== GlyRS (Glycine--tRNA ligase), Drosophila melanogaster ==

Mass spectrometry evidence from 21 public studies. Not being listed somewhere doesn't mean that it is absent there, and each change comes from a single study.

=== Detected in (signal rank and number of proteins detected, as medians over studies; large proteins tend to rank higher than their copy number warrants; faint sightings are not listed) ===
preblastoderm embryo extract | #100 of 2500 (1 study)
S2R+ cells | #180 of 4200 (1 study)
embryo | #180 of 1600 (1 study)
S2 cells (Drosophila melanogaster with Cricket paralysis virus) | #220 of 1400 (1 study)
S2 cells | #240 of 1400 (1 study)
testis | #510 of 5700 (1 study)
prepupa | #600 of 6900 (1 study)
head | #560 of 4600 (4 studies, 280 to 1100)
larva | #810 of 5100 (2 studies, 660 to 960)
trachea | #400 of 700 (1 study)
flight muscle | #730 of 2200 (1 study)
whole body | #870 of 3100 (3 studies, 510 to 1300)
midgut | #640 of 1400 (3 studies, 510 to 770)
male accessory gland | #900 of 1500 (1 study)

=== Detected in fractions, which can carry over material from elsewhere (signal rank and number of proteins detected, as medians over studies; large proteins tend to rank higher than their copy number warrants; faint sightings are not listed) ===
L2-4 cells, cytoplasm | #350 of 3300 (1 study)
L2-4 cells, membranes | #560 of 3900 (1 study)
L2-4 cells, soluble nuclear extract | #820 of 3800 (1 study)
L2-4 cells, chromatin | #860 of 3400 (1 study)

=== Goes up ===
P. entomophila infection (6 h) vs uninfected [dissected guts of adult male Drosophila melanogaster]: 1.9-fold (n=5)
P. entomophila infection (16 h) vs uninfected [dissected guts of adult male Drosophila melanogaster]: 2.1-fold (n=5)
P. entomophila infection (16 h) vs uninfected [dissected guts of adult female Drosophila melanogaster]: 2.7-fold (n=5)

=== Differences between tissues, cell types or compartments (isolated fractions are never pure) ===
jump muscle vs flight muscle [Drosophila melanogaster]: 1.3-fold lower (n=2)